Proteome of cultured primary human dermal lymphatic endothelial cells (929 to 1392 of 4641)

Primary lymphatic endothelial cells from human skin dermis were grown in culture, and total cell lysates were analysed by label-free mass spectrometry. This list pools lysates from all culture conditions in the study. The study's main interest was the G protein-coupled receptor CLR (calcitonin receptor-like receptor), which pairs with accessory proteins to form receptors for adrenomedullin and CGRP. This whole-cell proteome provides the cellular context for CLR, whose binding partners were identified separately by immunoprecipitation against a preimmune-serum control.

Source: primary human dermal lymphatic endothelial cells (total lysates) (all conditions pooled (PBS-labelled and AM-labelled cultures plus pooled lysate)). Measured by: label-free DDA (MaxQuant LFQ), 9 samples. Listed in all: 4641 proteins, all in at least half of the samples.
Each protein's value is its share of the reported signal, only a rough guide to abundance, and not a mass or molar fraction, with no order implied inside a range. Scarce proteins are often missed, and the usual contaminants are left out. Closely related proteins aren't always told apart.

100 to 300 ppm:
ACAA2 3-ketoacyl-CoA thiolase, mitochondrial [P42765]
ACOT9 Acyl-coenzyme A thioesterase 9, mitochondrial [Q9Y305]
ACSL3 Fatty acid CoA ligase Acsl3 [O95573]
ADAR Double-stranded RNA-specific adenosine deaminase [P55265]
ADD1 Alpha-adducin [P35611]
ADK Adenosine kinase [P55263]
ADM Pro-adrenomedullin [P35318]
ADSL Adenylosuccinate lyase [P30566]
AIFM1 Apoptosis-inducing factor 1, mitochondrial [O95831]
AIMP1 Aminoacyl tRNA synthase complex-interacting multifunctional protein 1 [Q12904]
AK3 GTP:AMP phosphotransferase AK3, mitochondrial [Q9UIJ7]
AKR1B1 Aldo-keto reductase family 1 member B1 [P15121]
AP3D1 AP-3 complex subunit delta-1 [O14617]
ARHGAP17 Rho GTPase-activating protein 17 [Q68EM7]
ARHGEF2 Rho guanine nucleotide exchange factor 2 [Q92974]
ARL1 ADP-ribosylation factor-like protein 1 [P40616]
ARPC5L Actin-related protein 2/3 complex subunit 5-like protein [Q9BPX5]
ATE1 Arginyl-tRNA--protein transferase 1 [O95260]
ATP5MG ATP synthase F(0) complex subunit g, mitochondrial [O75964]
ATP5PD ATP synthase peripheral stalk subunit d, mitochondrial [O75947]
ATP6V1B2 V-type proton ATPase subunit B, brain isoform [P21281]
BLVRA Biliverdin reductase A [P53004]
CAV2 Caveolin-2 [P51636]
CBX3 Chromobox protein homolog 3 [Q13185]
CD44 CD44 antigen [P16070]
CD59 CD59 glycoprotein [P13987]
CHD4 Chromodomain-helicase-DNA-binding protein 4 [Q14839]
CLIP1 CAP-Gly domain-containing linker protein 1 [P30622]
COL4A2 Collagen alpha-2(IV) chain [P08572]
COPE Coatomer subunit epsilon [O14579]
COPS2 COP9 signalosome complex subunit 2 [P61201]
CSDE1 Cold shock domain-containing protein E1 [O75534]
CYRIA CYFIP-related Rac1 interactor A [Q9H0Q0]
DDAH2 Putative hydrolase DDAH2 [O95865]
DDX19A ATP-dependent RNA helicase DDX19A [Q9NUU7]
DDX21 Nucleolar RNA helicase 2 [Q9NR30]
DDX46 Probable ATP-dependent RNA helicase DDX46 [A0A0C4DG89]
DDX6 Probable ATP-dependent RNA helicase DDX6 [P26196]
DNAJA1 DnaJ homolog subfamily A member 1 [P31689]
DNAJA2 DnaJ homolog subfamily A member 2 [O60884]
DNAJC13 DnaJ homolog subfamily C member 13 [O75165]
DNAJC7 DnaJ homolog subfamily C member 7 [Q99615]
DPYSL3 Dihydropyrimidinase-related protein 3 [Q14195]
DTYMK Thymidylate kinase [P23919]
DYNC1LI1 Cytoplasmic dynein 1 light intermediate chain 1 [Q9Y6G9]
DYNC1LI2 Cytoplasmic dynein 1 light intermediate chain 2 [O43237]
EDF1 Endothelial differentiation-related factor 1 [O60869]
EIF1 Eukaryotic translation initiation factor 1 [P41567]
EIF2A Eukaryotic translation initiation factor 2A [Q9BY44]
EIF3D Eukaryotic translation initiation factor 3 subunit D [O15371]
EIF3F Eukaryotic translation initiation factor 3 subunit F [O00303]
EIF4A3 Eukaryotic initiation factor 4A-III [P38919]
EIF4E Eukaryotic translation initiation factor 4E [P06730]
EIF6 Eukaryotic translation initiation factor 6 [P56537]
ERAP1 Endoplasmic reticulum aminopeptidase 1 [Q9NZ08]
ERGIC1 Endoplasmic reticulum-Golgi intermediate compartment protein 1 [Q969X5]
ERLIN2 Erlin-2 [O94905]
EWSR1 RNA-binding protein EWS [Q01844]
FARSA Phenylalanine--tRNA ligase alpha subunit [Q9Y285]
FAU Ubiquitin-like FUBI-ribosomal protein eS30 fusion protein [P62861]
FBL rRNA 2'-O-methyltransferase fibrillarin [P22087]
FKBP5 Peptidyl-prolyl cis-trans isomerase FKBP5 [Q13451]
GALK1 Galactokinase [P51570]
GBF1 Golgi-specific brefeldin A-resistance guanine nucleotide exchange factor 1 [Q92538]
GET3 ATPase GET3 [O43681]
GFM1 Elongation factor G, mitochondrial [Q96RP9]
GFUS GDP-L-fucose synthase [Q13630]
GLG1 Golgi apparatus protein 1 [Q92896]
GMPS GMP synthase [glutamine-hydrolyzing] [P49915]
GNA11 Guanine nucleotide-binding protein subunit alpha-11 [P29992]
GNG12 Guanine nucleotide-binding protein G(I)/G(S)/G(O) subunit gamma-12 [Q9UBI6]
GOLGB1 Golgin subfamily B member 1 [Q14789]
GORASP2 Golgi reassembly-stacking protein 2 [Q9H8Y8]
GRHPR Glyoxylate reductase/hydroxypyruvate reductase [Q9UBQ7]
GTF2I General transcription factor II-I [P78347]
H1-0 Histone H1.0 [P07305]
H1-2 Histone H1.2 [P16403]
H2BC21/H2BC3/H2BC17/… Histone H2B type 2-E [Q16778]
HLA-C HLA class I histocompatibility antigen, C alpha chain [P10321]
HM13 Signal peptide peptidase [Q8TCT9]
HPCAL1/HPCA Hippocalcin-like protein 1 [P37235]
HPRT1 Hypoxanthine-guanine phosphoribosyltransferase [P00492]
HSD17B10 3-hydroxyacyl-CoA dehydrogenase type-2 [Q99714]
HSD17B2 17-beta-hydroxysteroid dehydrogenase type 2 [P37059]
IFI16 Gamma-interferon-inducible protein 16 [Q16666]
INF2 Inverted formin-2 [Q27J81]
JPT1 Jupiter microtubule associated homolog 1 [Q9UK76]
KPNA2 Importin subunit alpha-1 [P52292]
KPNA3 Importin subunit alpha-4 [O00505]
LAMA4 Laminin subunit alpha-4 [Q16363]
LONP1 Lon protease homolog, mitochondrial [P36776]
LPP Lipoma-preferred partner [Q93052]
LRRC47 Leucine-rich repeat-containing protein 47 [Q8N1G4]
LSS Lanosterol synthase [P48449]
LUC7L2 Putative RNA-binding protein Luc7-like 2 [Q9Y383]
MANF Mesencephalic astrocyte-derived neurotrophic factor [P55145]
MAP1S Microtubule-associated protein 1S [Q66K74]
MAP2K1 Dual specificity mitogen-activated protein kinase kinase 1 [Q02750]
MARCKSL1 MARCKS-related protein [P49006]
MAT2B Methionine adenosyltransferase 2 subunit beta [Q9NZL9]
MCM3 DNA replication licensing factor MCM3 [P25205]
MPRIP Myosin phosphatase Rho-interacting protein [Q6WCQ1]
MTAP S-methyl-5'-thioadenosine phosphorylase [Q13126]
MTHFD1L Monofunctional C1-tetrahydrofolate synthase, mitochondrial [Q6UB35]
NCLN BOS complex subunit NCLN [Q969V3]
NNT NAD(P) transhydrogenase, mitochondrial [Q13423]
NPLOC4 Nuclear protein localization protein 4 homolog [Q8TAT6]
NRDC Nardilysin [O43847]
NSUN2 RNA cytosine C(5)-methyltransferase NSUN2 [Q08J23]
OSTF1 Osteoclast-stimulating factor 1 [Q92882]
OXCT1 Succinyl-CoA:3-ketoacid coenzyme A transferase 1, mitochondrial [P55809]
P3H1 Prolyl 3-hydroxylase 1 [Q32P28]
PACSIN2 Protein kinase C and casein kinase substrate in neurons protein 2 [Q9UNF0]
PAFAH1B1 Platelet-activating factor acetylhydrolase IB subunit beta [P43034]
PALMD Palmdelphin [Q9NP74]
PAPSS1 Bifunctional 3'-phosphoadenosine 5'-phosphosulfate synthase 1 [O43252]
PAWR PRKC apoptosis WT1 regulator protein [Q96IZ0]
PDAP1 28 kDa heat- and acid-stable phosphoprotein [Q13442]
PDHA1 Pyruvate dehydrogenase E1 component subunit alpha, somatic form, mitochondrial [P08559]
PEPD Xaa-Pro dipeptidase [P12955]
PICALM Phosphatidylinositol-binding clathrin assembly protein [Q13492]
PLAA Phospholipase A-2-activating protein [Q9Y263]
PODXL Podocalyxin [O00592]
POTEI/POTEJ POTE ankyrin domain family member I [P0CG38]
PPP1R18 Phostensin [Q6NYC8]
PPP2R2A Serine/threonine-protein phosphatase 2A 55 kDa regulatory subunit B alpha isoform [P63151]
PRKACA cAMP-dependent protein kinase catalytic subunit alpha [P17612]
PSMD14 26S proteasome non-ATPase regulatory subunit 14 [O00487]
RAB8A Ras-related protein Rab-8A [P61006]
RAP1GDS1 Rap1 GTPase-GDP dissociation stimulator 1 [P52306]
RCN3 Reticulocalbin-3 [Q96D15]
RNF213 E3 ubiquitin-protein ligase RNF213 [Q63HN8]
RNPEP Aminopeptidase B [Q9H4A4]
RO60 RNA-binding protein RO60 [P10155]
ROCK2 Rho-associated protein kinase 2 [O75116]
RPL38 Large ribosomal subunit protein eL38 [P63173]
RPS27 Small ribosomal subunit protein eS27 [P42677]
RPS27L Ribosomal protein eS27-like [Q71UM5]
RTN1 Reticulon-1 [Q16799]
SAFB Scaffold attachment factor B1 [Q15424]
SCFD1 Sec1 family domain-containing protein 1 [Q8WVM8]
SCRN1 Secernin-1 [Q12765]
SDF4 45 kDa calcium-binding protein [Q9BRK5]
SEC23IP SEC23-interacting protein [Q9Y6Y8]
SEC24C Protein transport protein Sec24C [P53992]
SEC61A1 Protein transport protein Sec61 subunit alpha isoform 1 [P61619]
SERPINB1 Leukocyte elastase inhibitor [P30740]
SF3A3 Splicing factor 3A subunit 3 [Q12874]
SH3BGRL Adapter SH3BGRL [O75368]
SH3GLB1 Endophilin-B1 [Q9Y371]
SH3KBP1 SH3 domain-containing kinase-binding protein 1 [Q96B97]
SMAP Small acidic protein [O00193]
SMC1A Structural maintenance of chromosomes protein 1A [Q14683]
SNAP23 Synaptosomal-associated protein 23 [O00161]
SNCA Alpha-synuclein [P37840]
SNRPB2 U2 small nuclear ribonucleoprotein B'' [P08579]
SNRPG/SNRPGP15 Small nuclear ribonucleoprotein G [P62308]
SNX12 Sorting nexin-12 [Q9UMY4]
SNX6 Sorting nexin-6 [Q9UNH7]
SPAG9 C-Jun-amino-terminal kinase-interacting protein 4 [O60271]
SPCS2 Signal peptidase complex subunit 2 [Q15005]
SRP9 Signal recognition particle 9 kDa protein [P49458]
SRPRA Signal recognition particle receptor subunit alpha [P08240]
SRRT Serrate RNA effector molecule homolog [Q9BXP5]
SSR1 Translocon-associated protein subunit alpha [P43307]
SSR3 Translocon-associated protein subunit gamma [Q9UNL2]
STAB1 Stabilin-1 [Q9NY15]
STOML2 Stomatin-like protein 2, mitochondrial [Q9UJZ1]
STT3B Dolichyl-diphosphooligosaccharide--protein glycosyltransferase subunit STT3B [Q8TCJ2]
STX12 Syntaxin-12 [Q86Y82]
SUN2 SUN domain-containing protein 2 [Q9UH99]
TBCB Tubulin-folding cofactor B [Q99426]
TES Testin [Q9UGI8]
TFG Protein TFG [Q92734]
TIMM44 Mitochondrial import inner membrane translocase subunit TIM44 [O43615]
TMSB10 Thymosin beta-10 [P63313]
TMX1 Thioredoxin-related transmembrane protein 1 [Q9H3N1]
TPP2 Tripeptidyl-peptidase 2 [P29144]
TRA2B Transformer-2 protein homolog beta [P62995]
TRIOBP TRIO and F-actin-binding protein [Q9H2D6]
TWF1 Twinfilin-1 [Q12792]
TXLNA Alpha-taxilin [P40222]
UBA2 SUMO-activating enzyme subunit 2 [Q9UBT2]
UBE2D3 Ubiquitin-conjugating enzyme E2 D3 [P61077]
UMPS Uridine 5'-monophosphate synthase [P11172]
UQCRB Cytochrome b-c1 complex subunit 7 [P14927]
UQCRFS1/UQCRFS1P1 Cytochrome b-c1 complex subunit Rieske, mitochondrial [P47985]
USP7 Ubiquitin carboxyl-terminal hydrolase 7 [Q93009]
VAMP3/VAMP2 Vesicle-associated membrane protein 3 [Q15836]
VPS28 Vacuolar protein sorting-associated protein 28 homolog [Q9UK41]
ZC3H15 Zinc finger CCCH domain-containing protein 15 [Q8WU90]

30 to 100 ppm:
ABCF2 ATP-binding cassette sub-family F member 2 [Q9UG63]
ACACA Acetyl-CoA carboxylase 1 [Q13085]
ACAT2 Acetyl-CoA acetyltransferase, cytosolic [Q9BWD1]
ACBD3 Golgi resident protein GCP60 [Q9H3P7]
ACIN1 Apoptotic chromatin condensation inducer in the nucleus [Q9UKV3]
AFDN Afadin [P55196]
AFG3L2 Mitochondrial inner membrane m-AAA protease component AFG3L2 [Q9Y4W6]
AGK Acylglycerol kinase, mitochondrial [Q53H12]
AGPS Alkyldihydroxyacetonephosphate synthase, peroxisomal [O00116]
AIMP2 Aminoacyl tRNA synthase complex-interacting multifunctional protein 2 [Q13155]
AKR1C3 Aldo-keto reductase family 1 member C3 [P42330]
ALDH2 Aldehyde dehydrogenase, mitochondrial [P05091]
ALDH9A1 4-trimethylaminobutyraldehyde dehydrogenase [P49189]
ANXA11 Annexin A11 [P50995]
AP1G1 AP-1 complex subunit gamma-1 [O43747]
AP1M1 AP-1 complex subunit mu-1 [Q9BXS5]
AP2A2 AP-2 complex subunit alpha-2 [O94973]
APLP2 Amyloid beta precursor like protein 2 [Q06481]
APOL2 Apolipoprotein L2 [Q9BQE5]
ARAP3 Arf-GAP with Rho-GAP domain, ANK repeat and PH domain-containing protein 3 [Q8WWN8]
ARHGEF1 Rho guanine nucleotide exchange factor 1 [Q92888]
ARHGEF7 Rho guanine nucleotide exchange factor 7 [Q14155]
ARPC1B Actin-related protein 2/3 complex subunit 1B [O15143]
ARPP19 cAMP-regulated phosphoprotein 19 [P56211]
ASCC3 Activating signal cointegrator 1 complex subunit 3 [Q8N3C0]
ASL Argininosuccinate lyase [P04424]
ATP2B4 Plasma membrane calcium-transporting ATPase 4 [P23634]
ATP5MF ATP synthase F(0) complex subunit f, mitochondrial [P56134]
ATP6V1E1/ATP6V1E2 V-type proton ATPase subunit E 1 [P36543]
ATXN2L Ataxin-2-like protein [Q8WWM7]
BCAP29 B-cell receptor-associated protein 29 [Q9UHQ4]
BLVRB Flavin reductase (NADPH) [P30043]
BOLA2 BolA-like protein 2 [Q9H3K6]
CARD6 Caspase recruitment domain-containing protein 6 [Q9BX69]
CASP8 Caspase-8 [Q14790]
CAT Catalase [P04040]
CAVIN3 Caveolae-associated protein 3 [Q969G5]
CCDC47 PAT complex subunit CCDC47 [Q96A33]
CCDC50 Coiled-coil domain-containing protein 50 [Q8IVM0]
CCDC6 Coiled-coil domain-containing protein 6 [Q16204]
CCN2 CCN family member 2 [P29279]
CD2AP CD2-associated protein [Q9Y5K6]
CDK1 Cyclin-dependent kinase 1 [P06493]
CIAPIN1 Anamorsin [Q6FI81]
CIRBP Cold-inducible RNA-binding protein [Q14011]
CLINT1 Clathrin interactor 1 [Q14677]
CNP 2',3'-cyclic-nucleotide 3'-phosphodiesterase [P09543]
CNPY2 Protein canopy homolog 2 [Q9Y2B0]
COMT Catechol O-methyltransferase [P21964]
COPS3 COP9 signalosome complex subunit 3 [Q9UNS2]
COPS5 COP9 signalosome complex subunit 5 [Q92905]
COPZ1 Coatomer subunit zeta-1 [P61923]
COX5B Cytochrome c oxidase subunit 5B, mitochondrial [P10606]
COX6C Cytochrome c oxidase subunit 6C [P09669]
CPNE3 Copine-3 [O75131]
CPPED1 Serine/threonine-protein phosphatase CPPED1 [Q9BRF8]
CPT1A Carnitine O-palmitoyltransferase 1, liver isoform [P50416]
CRK Adapter molecule crk [P46108]
CRTAP Cartilage-associated protein [O75718]
CSNK2A2 Casein kinase II subunit alpha' [P19784]
CYC1 Cytochrome c1, heme protein, mitochondrial [P08574]
CZIB CXXC motif containing zinc binding protein [Q9NWV4]
DDX42 ATP-dependent RNA helicase DDX42 [Q86XP3]
DEK Protein DEK [P35659]
DRG1 Developmentally-regulated GTP-binding protein 1 [Q9Y295]
DSP Desmoplakin [P15924]
DUT Deoxyuridine 5'-triphosphate nucleotidohydrolase, mitochondrial [P33316]
EEF1E1 Eukaryotic translation elongation factor 1 epsilon-1 [O43324]
EIF1AX/EIF1AY Eukaryotic translation initiation factor 1A, X-chromosomal [P47813]
EIF2AK2 Interferon-induced, double-stranded RNA-activated protein kinase [P19525]
ELOB Elongin-B [Q15370]
EMC1 ER membrane protein complex subunit 1 [Q8N766]
EPS15 Epidermal growth factor receptor substrate 15 [P42566]
EPS15L1 Epidermal growth factor receptor substrate 15-like 1 [Q9UBC2]
ERC1 ELKS/Rab6-interacting/CAST family member 1 [Q8IUD2]
ERG Transcriptional regulator ERG [P11308]
ERH Enhancer of rudimentary homolog [P84090]
ESD S-formylglutathione hydrolase [P10768]
EXOC7 Exocyst complex component 7 [Q9UPT5]
EXOC8 Exocyst complex component 8 [Q8IYI6]
F11R Junctional adhesion molecule A [Q9Y624]
FAM114A1 Protein NOXP20 [Q8IWE2]
FAM98B Protein FAM98B [Q52LJ0]
FDXR NADPH:adrenodoxin oxidoreductase, mitochondrial [P22570]
FEN1 Flap endonuclease 1 [P39748]
FHL1 Four and a half LIM domains protein 1 [Q5JXI2]
FKBP9 Peptidyl-prolyl cis-trans isomerase FKBP9 [O95302]
FLRT2 Leucine-rich repeat transmembrane protein FLRT2 [O43155]
FUBP3 Far upstream element-binding protein 3 [Q96I24]
G3BP2 Ras GTPase-activating protein-binding protein 2 [Q9UN86]
GAA Lysosomal alpha-glucosidase [P10253]
GATD3 Glutamine amidotransferase-like class 1 domain-containing protein 3, mitochondrial [P0DPI2]
GDI1 Rab GDP dissociation inhibitor alpha [P31150]
GGH Gamma-glutamyl hydrolase [Q92820]
GIMAP1 GTPase IMAP family member 1 [Q8WWP7]
GIMAP5 GTPase IMAP family member 5 [Q96F15]
GMPPA Mannose-1-phosphate guanylyltransferase regulatory subunit alpha [Q96IJ6]
GOLGA3 Golgin subfamily A member 3 [Q08378]
GPD2 Glycerol-3-phosphate dehydrogenase, mitochondrial [P43304]
GPS1 COP9 signalosome complex subunit 1 [Q13098]
GRB2 Growth factor receptor-bound protein 2 [P62993]
GRPEL1 GrpE protein homolog 1, mitochondrial [Q9HAV7]
GSR Glutathione reductase, mitochondrial [P00390]
GSTM3 Glutathione S-transferase Mu 3 [P21266]
GYG1 Glycogenin-1 [P46976]
H2AZ2/H2AZ1 Histone H2A.V [Q71UI9]
HCFC1 Host cell factor 1 [P51610]
HDAC2 Histone deacetylase 2 [Q92769]
HEXA Beta-hexosaminidase subunit alpha [P06865]
HINT1 Adenosine 5'-monophosphoramidase HINT1 [P49773]
HP1BP3 Heterochromatin protein 1-binding protein 3 [Q5SSJ5]
IARS2 Isoleucine--tRNA ligase, mitochondrial [Q9NSE4]
ICAM1 Intercellular adhesion molecule 1 [P05362]
IDE Insulin-degrading enzyme [P14735]
IL6ST Interleukin-6 receptor subunit beta [P40189]
ITPR2 Inositol 1,4,5-trisphosphate-gated calcium channel ITPR2 [Q14571]
JPT2 Jupiter microtubule associated homolog 2 [Q9H910]
LACTB Serine beta-lactamase-like protein LACTB, mitochondrial [P83111]
LAMP2 Lysosome-associated membrane glycoprotein 2 [P13473]
LBR Delta(14)-sterol reductase LBR [Q14739]
LGALS3 Galectin-3 [P17931]
MACROH2A1 Core histone macro-H2A.1 [O75367]
MAGED2 Melanoma-associated antigen D2 [Q9UNF1]
MAGOH/MAGOHB Protein mago nashi homolog [P61326]
MAOA Amine oxidase [flavin-containing] A [P21397]
MAP2K2 Dual specificity mitogen-activated protein kinase kinase 2 [P36507]
MAP4K4 Mitogen-activated protein kinase kinase kinase kinase 4 [O95819]
MAPK3 Mitogen-activated protein kinase 3 [P27361]
ME2 NAD-dependent malic enzyme, mitochondrial [P23368]
MESD LRP chaperone MESD [Q14696]
METAP2 Methionine aminopeptidase 2 [P50579]
MPST 3-mercaptopyruvate sulfurtransferase [P25325]
MYBBP1A Myb-binding protein 1A [Q9BQG0]
MYG1 MYG1 exonuclease [Q9HB07]
MYO1D Unconventional myosin-Id [O94832]
MYO5A Unconventional myosin-Va [Q9Y4I1]
NAA10 N-alpha-acetyltransferase 10 [P41227]
NAT10 RNA cytidine acetyltransferase [Q9H0A0]
NDRG1 Protein NDRG1 [Q92597]
NDUFA10 NADH dehydrogenase [ubiquinone] 1 alpha subcomplex subunit 10, mitochondrial [O95299]
NDUFA4 Cytochrome c oxidase subunit NDUFA4 [O00483]
NDUFA8 NADH dehydrogenase [ubiquinone] 1 alpha subcomplex subunit 8 [P51970]
NDUFA9 NADH dehydrogenase [ubiquinone] 1 alpha subcomplex subunit 9, mitochondrial [Q16795]
NDUFS2 NADH dehydrogenase [ubiquinone] iron-sulfur protein 2, mitochondrial [O75306]
NDUFV1 NADH dehydrogenase [ubiquinone] flavoprotein 1, mitochondrial [P49821]
NID1 Nidogen-1 [P14543]
NIPSNAP3A Protein NipSnap homolog 3A [Q9UFN0]
NLN Neurolysin, mitochondrial [Q9BYT8]
NOP56 Nucleolar protein 56 [O00567]
NOP58 Nucleolar protein 58 [Q9Y2X3]
NOS3 Nitric oxide synthase 3 [P29474]
NOVA2 RNA-binding protein Nova-2 [Q9UNW9]
NRAS GTPase NRas [P01111]
NRP1 Neuropilin-1 [O14786]
NUCKS1 Nuclear ubiquitous casein and cyclin-dependent kinase substrate 1 [Q9H1E3]
NUDT21 Cleavage and polyadenylation specificity factor subunit 5 [O43809]
NUP214 Nuclear pore complex protein Nup214 [P35658]
NUP98 Nuclear pore complex protein Nup98-Nup96 [P52948]
OAT Ornithine aminotransferase, mitochondrial [P04181]
OPTN Optineurin [Q96CV9]
OSBP Oxysterol-binding protein 1 [P22059]
OXSR1 Serine/threonine-protein kinase OSR1 [O95747]
P4HA1 Prolyl 4-hydroxylase subunit alpha-1 [P13674]
PALD1 Paladin [Q9ULE6]
PALLD Palladin [Q8WX93]
PARP4 Protein mono-ADP-ribosyltransferase PARP4 [Q9UKK3]
PBXIP1 Pre-B-cell leukemia transcription factor-interacting protein 1 [Q96AQ6]
PCNP PEST proteolytic signal-containing nuclear protein [Q8WW12]
PCYT1A Choline-phosphate cytidylyltransferase A [P49585]
PDLIM4 PDZ and LIM domain protein 4 [P50479]
PFDN2 Prefoldin subunit 2 [Q9UHV9]
PFDN6 Prefoldin subunit 6 [O15212]
PFKM ATP-dependent 6-phosphofructokinase, muscle type [P08237]
PHPT1 14 kDa phosphohistidine phosphatase [Q9NRX4]
PLCG1 1-phosphatidylinositol 4,5-bisphosphate phosphodiesterase gamma-1 [P19174]
PMM2 Phosphomannomutase 2 [O15305]
PMPCA Mitochondrial-processing peptidase subunit alpha [Q10713]
POGLUT3 Protein O-glucosyltransferase 3 [Q7Z4H8]
PON2 Serum paraoxonase/arylesterase 2 [Q15165]
POR NADPH--cytochrome P450 reductase [P16435]
PPA2 Inorganic pyrophosphatase 2, mitochondrial [Q9H2U2]
PPP5C Serine/threonine-protein phosphatase 5 [P53041]
PRMT5 Protein arginine N-methyltransferase 5 [O14744]
PROCR Endothelial protein C receptor [Q9UNN8]
PRPF19 Pre-mRNA-processing factor 19 [Q9UMS4]
PRRC1 Protein PRRC1 [Q96M27]
PRRC2C Protein PRRC2C [Q9Y520]
PSAP Prosaposin [P07602]
PSAT1 Phosphoserine aminotransferase [Q9Y617]
PSME3 Proteasome activator complex subunit 3 [P61289]
PSPC1 Paraspeckle component 1 [Q8WXF1]
PTPA Serine/threonine-protein phosphatase 2A activator [Q15257]
PTPN23 Tyrosine-protein phosphatase non-receptor type 23 [Q9H3S7]
PTPRB Receptor-type tyrosine-protein phosphatase beta [P23467]
PTPRE Receptor-type tyrosine-protein phosphatase epsilon [P23469]
PTX3 Pentraxin-related protein PTX3 [P26022]
PYCR1 Pyrroline-5-carboxylate reductase 1, mitochondrial [P32322]
RAB11FIP1 Rab11 family-interacting protein 1 [Q6WKZ4]
RAB18 Ras-related protein Rab-18 [Q9NP72]
RAC2 Ras-related C3 botulinum toxin substrate 2 [P15153]
RALY RNA-binding protein Raly [Q9UKM9]
RASAL3 RAS protein activator like-3 [Q86YV0]
RBM25 RNA-binding protein 25 [P49756]
RBM39 RNA-binding protein 39 [Q14498]
RBM4 RNA-binding protein 4 [Q9BWF3]
RCC1 Regulator of chromosome condensation [P18754]
RELA Transcription factor p65 [Q04206]
RHOG Rho-related GTP-binding protein RhoG [P84095]
ROCK1 Rho-associated protein kinase 1 [Q13464]
RPL22L1 Ribosomal protein eL22-like [Q6P5R6]
RPL30 Large ribosomal subunit protein eL30 [P62888]
RPL36 Large ribosomal subunit protein eL36 [Q9Y3U8]
RPL36A Large ribosomal subunit protein eL42 [P83881]
RPS29 Small ribosomal subunit protein uS14 [P62273]
RRM1 Ribonucleoside-diphosphate reductase large subunit [P23921]
RTN3 Reticulon-3 [O95197]
SAE1 SUMO-activating enzyme subunit 1 [Q9UBE0]
SDCBP Syntenin-1 [O00560]
SDHA Succinate dehydrogenase [ubiquinone] flavoprotein subunit, mitochondrial [P31040]
SEC11A Signal peptidase complex catalytic subunit SEC11A [P67812]
SEC24D Protein transport protein Sec24D [O94855]
SF1 Splicing factor 1 [A0A7P0T9U7]
SF3A2 Splicing factor 3A subunit 2 [Q15428]
SFXN1 Sideroflexin-1 [Q9H9B4]
SKIC3 Superkiller complex protein 3 [Q6PGP7]
SKP1 S-phase kinase-associated protein 1 [P63208]
SLC25A1 Tricarboxylate transport protein, mitochondrial [P53007]
SLC3A2 Amino acid transporter heavy chain SLC3A2 [P08195]
SMARCA4 SWI/SNF-related matrix-associated actin-dependent regulator of chromatin subfamily A member 4 [P51532]
SMARCA5 SWI/SNF-related matrix-associated actin-dependent regulator of chromatin subfamily A member 5 [O60264]
SMC3 Structural maintenance of chromosomes protein 3 [Q9UQE7]
SMS Spermine synthase [P52788]
SNRPA U1 small nuclear ribonucleoprotein A [P09012]
SNRPA1 U2 small nuclear ribonucleoprotein A' [P09661]
SNRPE Small nuclear ribonucleoprotein E [P62304]
SNX2 Sorting nexin-2 [O60749]
SRPRB Signal recognition particle receptor subunit beta [Q9Y5M8]
SRSF3 Serine/arginine-rich splicing factor 3 [P84103]
STAU1 Double-stranded RNA-binding protein Staufen homolog 1 [O95793]
STK10 Serine/threonine-protein kinase 10 [O94804]
SYNE1 Nesprin-1 [Q8NF91]
SYNPO Synaptopodin [Q8N3V7]
TCERG1 Transcription elongation regulator 1 [O14776]
THOP1 Thimet oligopeptidase [P52888]
TIGAR Fructose-2,6-bisphosphatase TIGAR [Q9NQ88]
TOMM70 Mitochondrial import receptor subunit TOM70 [O94826]
TOP1 DNA topoisomerase 1 [P11387]
TOR1AIP1 Torsin-1A-interacting protein 1 [Q5JTV8]
TRIP10 Cdc42-interacting protein 4 [Q15642]
TSPO Translocator protein [P30536]
TST Thiosulfate sulfurtransferase [Q16762]
TTLL12 Tubulin--tyrosine ligase-like protein 12 [Q14166]
TUBA1A/TUBA3D/TUBA3C/… Tubulin alpha-1A chain [Q71U36]
TXNDC17 Thioredoxin domain-containing protein 17 [Q9BRA2]
UACA Uveal autoantigen with coiled-coil domains and ankyrin repeats [Q9BZF9]
UBE2I SUMO-conjugating enzyme UBC9 [P63279]
UBE2K Ubiquitin-conjugating enzyme E2 K [P61086]
UBE2M NEDD8-conjugating enzyme Ubc12 [P61081]
UBXN1 UBX domain-containing protein 1 [Q04323]
UFD1 Ubiquitin recognition factor in ER-associated degradation protein 1 [Q92890]
UFL1 E3 UFM1-protein ligase 1 [O94874]
UQCR10 Cytochrome b-c1 complex subunit 9 [Q9UDW1]
VAPB Vesicle-associated membrane protein-associated protein B/C [O95292]
VPS29 Vacuolar protein sorting-associated protein 29 [Q9UBQ0]
VPS4B Vacuolar protein sorting-associated protein 4B [O75351]
WASF2 Actin-binding protein WASF2 [Q9Y6W5]
WASHC2C WASH complex subunit 2C [Q9Y4E1]
WASHC4 WASH complex subunit 4 [Q2M389]
WFS1 Wolframin [O76024]
XRN2 5'-3' exoribonuclease 2 [Q9H0D6]
YKT6 Synaptobrevin homolog YKT6 [O15498]
ZC3HAV1 Zinc finger CCCH-type antiviral protein 1 [Q7Z2W4]
ZMPSTE24 CAAX prenyl protease 1 homolog [O75844]